Growth factor receptor bound protein 2 (GRB2), Sus scrofa

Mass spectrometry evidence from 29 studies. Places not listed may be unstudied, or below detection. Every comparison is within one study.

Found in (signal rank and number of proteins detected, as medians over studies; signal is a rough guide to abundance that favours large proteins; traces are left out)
lung [#460 of 4600 (1 study)]
airway leukocytes [#340 of 2400 (1 study)]
ileal contents [#120 of 270 (1 study)]
longissimus dorsi muscle [#580 of 5100 (1 study)]
peripheral blood mononuclear cells [#470 of 2800 (1 study)]
fermented sausage (Sus scrofa with Lactococcus lactis) [#420 of 1900 (1 study)]
lung lower lobe [#620 of 3200 (1 study)]
cerebral cortex [#760 of 4600 (1 study)]
lung [#770 of 4200 (2 studies, 720 to 810)]
lung upper lobe [#720 of 2900 (1 study)]
endometrium [#970 of 5100 (1 study)]
right atrium [#1000 of 5200 (1 study)]
caudate nucleus [#1100 of 5100 (1 study)]
ileum [#870 of 3300 (1 study)]
left atrium [#1200 of 5200 (1 study)]
pancreatic ductal organoids [#1600 of 8300 (1 study)]
liver [#1300 of 5600 (1 study)]
duodenum [#1000 of 3500 (1 study)]
skeletal muscle [#780 of 1900 (2 studies, 500 to 1100)]
left ventricle [#1300 of 5000 (1 study)]
cecum [#1100 of 3500 (1 study)]
small intestine submucosa [#680 of 1300 (1 study)]
right ventricle [#1300 of 5000 (1 study)]
jejunum [#1200 of 3500 (1 study)]
anterior pituitary cells [#1700 of 6400 (1 study)]
heart left ventricle [#1100 of 2400 (2 studies, 730 to 1500)]
granulosa cells [#1400 of 3700 (2 studies, 870 to 1900)]
vocal fold [#920 of 1600 (1 study)]
heart [#1300 of 2400 (1 study)]
pancreas [#2300 of 6500 (2 studies, 1800 to 2800)]
distal colon [#1700 of 3200 (1 study)]
pituitary gland [#2400 of 6400 (1 study)]
kidney [#1900 of 3300 (1 study)]
stomach pylorus [#2000 of 3000 (1 study)]

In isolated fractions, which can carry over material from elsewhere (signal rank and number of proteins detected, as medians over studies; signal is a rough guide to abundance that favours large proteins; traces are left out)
seminal plasma, extracellular vesicles [#310 of 1700 (3 studies, 270 to 420)]

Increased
longissimus dorsi muscle of large-body Lijiang pigs | 6 months vs 0 months old, large-body Lijiang pigs | 1.9-fold (n=3)
longissimus dorsi muscle of small-body Lijiang pigs | 6 months vs 0 months old, small-body Lijiang pigs | 2.3-fold (n=3)

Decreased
skeletal muscle (tibialis cranialis) of 3.5-month-old pigs | Duchenne muscular dystrophy model (DMD exon 52 deletion) vs wild type | 1.6-fold (n=3)